Title: Nefm Neurofilament medium polypeptide, Rattus norvegicus [P12839]

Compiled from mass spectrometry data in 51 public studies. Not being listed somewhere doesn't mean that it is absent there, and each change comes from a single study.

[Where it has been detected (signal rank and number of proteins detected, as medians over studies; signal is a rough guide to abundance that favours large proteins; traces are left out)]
  trigeminal ganglion; rank 7 of 4800 (1 study)
  cerebellar white matter; rank 23 of 4900 (1 study)
  spinal dorsal horn; rank 14 of 1700 (1 study)
  lateral septum; rank 23 of 3800 (1 study)
  visual cortex; rank 19 of 1900 (1 study)
  spinal cord; rank 34 of 5500 (4 studies, 10 to 140)
  neocortex; rank 47 of 3300 (1 study)
  hippocampus; rank 52 of 4000 (11 studies, middle half 30 to 150)
  cochlea; rank 50 of 2000 (1 study)
  nucleus accumbens; rank 110 of 5900 (2 studies, 53 to 160)
  medial prefrontal cortex; rank 110 of 4500 (1 study)
  cerebellum molecular layer; rank 140 of 5100 (1 study)
  medial amygdala; rank 190 of 4500 (1 study)
  brain; rank 180 of 3200 (9 studies, middle half 80 to 360)
  ependymal cells; rank 130 of 1100 (1 study)
  cortical neurons; rank 280 of 4700 (1 study)
  frontal cortex; rank 400 of 5800 (2 studies, 150 to 660)
  cerebral cortex; rank 370 of 3900 (1 study)
  skeletal muscle; rank 250 of 1700 (1 study)
  cultured neuronal cells; rank 530 of 6300 (1 study)
  neurointermediate lobe of pituitary; rank 730 of 7400 (2 studies, 720 to 730)
  PC12 cells; rank 950 of 3600 (3 studies, 160 to 1300)
  spleen; rank 1500 of 2600 (1 study)
  left atrium; rank 2500 of 5600 (1 study)
  right atrium; rank 2900 of 5700 (1 study)
  heart primordium; rank 4100 of 7200 (1 study)
  INS-1E cells; rank 6500 of 10000 (1 study)

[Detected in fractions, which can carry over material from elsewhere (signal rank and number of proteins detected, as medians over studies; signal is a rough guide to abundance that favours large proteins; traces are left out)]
  frontal cortex, synaptosomes; rank 200 of 6700 (1 study)
  PC12 cells, culture medium; rank 100 of 1200 (1 study)
  hippocampus, synaptoneurosomes; rank 230 of 3800 (1 study)
  cultured neurons, membranes; rank 230 of 2300 (1 study)
  hippocampus, synaptosomes; rank 230 of 2100 (1 study)
  cultured neuronal cells, culture medium; rank 560 of 2900 (1 study)
  INS-1E cells, nucleus; rank 1800 of 9300 (1 study)

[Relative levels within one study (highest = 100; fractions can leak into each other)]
  heart 100, skeletal muscle 64, brain 44, kidney 32, down to spleen 3
  fractions of INS-1E cells: nucleus 100, whole 6, cytoplasm 5

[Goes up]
  membrane-enriched fraction of rat L6 myoblast cell line differentiated into myotubes | 7-day myotubes vs undifferentiated myoblasts | 2.7× (n=3)
  rat PC12 cells (total cell lysate) | ATG5 knockout vs wild type | 4.9× (n=3)

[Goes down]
  hippocampus of 8.5-month-old male rats | NHE6 knockout vs wild type | 1.5× (n=7)
  secreted proteins in the culture medium of rat PC12 cells | VAMP7 knockout vs wild type | 3.3× (n=3)

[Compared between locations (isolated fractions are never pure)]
  Rattus norvegicus | brain vs liver | quantified only in brain (n=3)
  Rattus norvegicus INS-1E cells | nucleus vs total lysate | 14× higher (n=3)
  Rattus norvegicus | kidney vs lung | 10× higher (n=8, technical repeats)
  heart tissue of rats | left atrium vs left ventricle | 30× higher (n=3)